## Dmel\CG8507 – LD29322p, Drosophila melanogaster

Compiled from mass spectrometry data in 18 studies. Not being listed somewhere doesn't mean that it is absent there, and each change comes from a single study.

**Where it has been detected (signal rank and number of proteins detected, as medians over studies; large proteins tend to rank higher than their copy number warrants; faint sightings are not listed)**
  S2 cells (Drosophila melanogaster with Cricket paralysis virus): #180 of 1400 (1 study)
  S2 cells: #190 of 1400 (1 study)
  embryo: #290 of 1600 (1 study)
  testis: #760 of 5700 (1 study)
  S2R+ cells: #870 of 4200 (1 study)
  flight muscle: #760 of 2200 (1 study)
  prepupa: #1400 of 6900 (1 study)
  female reproductive tract: #890 of 1700 (1 study)
  head: #1600 of 5300 (3 studies, 1000 to 1800)
  larva: #1900 of 5100 (2 studies, 1800 to 1900)

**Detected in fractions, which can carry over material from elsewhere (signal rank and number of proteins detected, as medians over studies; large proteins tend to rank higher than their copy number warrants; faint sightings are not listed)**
  embryo, nucleus: #200 of 3600 (1 study)
  L2-4 cells, chromatin: #230 of 3400 (1 study)
  L2-4 cells, final pellet: #230 of 3300 (1 study)
  S2 cells, lipid droplets: #270 of 4100 (1 study)
  L2-4 cells, membranes: #290 of 3900 (1 study)
  L2-4 cells, soluble nuclear extract: #390 of 3800 (1 study)
  L2-4 cells, cytoplasm: #550 of 3300 (1 study)
  Kc167 cells, nucleus: #1000 of 3600 (1 study)

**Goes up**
  salm knockdown vs wild type — indirect flight muscles of adult Drosophila melanogaster — 2.8x (n=2)

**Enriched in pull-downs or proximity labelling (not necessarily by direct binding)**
  Golgi Mgat2-TurboID vs cytosolic V5-TurboID labeling — NeutrAvidin pull-downs of biotinylated proteins from fat body of Drosophila melanogaster larvae 6 h after wing imaginal disc ablation — 520x (n=3)
  ER BirA*G3-ER vs cytosolic V5-TurboID labeling — NeutrAvidin pull-downs of biotinylated proteins from fat body of Drosophila melanogaster larvae 6 h after wing imaginal disc ablation — 580x (n=3)
  Golgi Mgat2-TurboID vs lacZ without TurboID — NeutrAvidin pull-downs of biotinylated proteins from fat body of Drosophila melanogaster larvae 6 h after wing imaginal disc ablation — 350x (n=3)
  Golgi Mgat2-TurboID vs cytosolic V5-TurboID labeling — NeutrAvidin pull-downs of biotinylated proteins from fat body of Drosophila melanogaster larvae 0 h after wing imaginal disc ablation — 280x (n=3); this study has 4 more such comparisons
  dSTING-MiniTurbo pull-down vs EGFP control — streptavidin pull-downs of biotinylated proteins from Drosophila S2 cells — 14x (n=6)

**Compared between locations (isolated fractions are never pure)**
  jump muscle vs flight muscle — Drosophila melanogaster — 2.6x higher (n=2)